**Mus musculus Amhr2 – Anti-Muellerian hormone type-2 receptor**

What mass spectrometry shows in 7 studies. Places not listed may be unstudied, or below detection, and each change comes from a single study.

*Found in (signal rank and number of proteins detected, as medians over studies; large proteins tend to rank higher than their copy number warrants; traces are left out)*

testis — #2100 of 6600 (6 studies, 1700 to 2600)

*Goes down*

4F mini-oocytes (day 21) vs in vivo fully grown oocytes — oocyte-like cells (mini-oocytes) induced in culture from mouse embryonic stem cells vs fully grown oocytes collected from ovaries of mice — quantified only in In vivo oocytes (n=3)
8F mini-oocytes (day 21) vs in vivo fully grown oocytes — oocyte-like cells (mini-oocytes) induced in culture from mouse embryonic stem cells vs fully grown oocytes collected from ovaries of mice — quantified only in In vivo oocytes (n=3)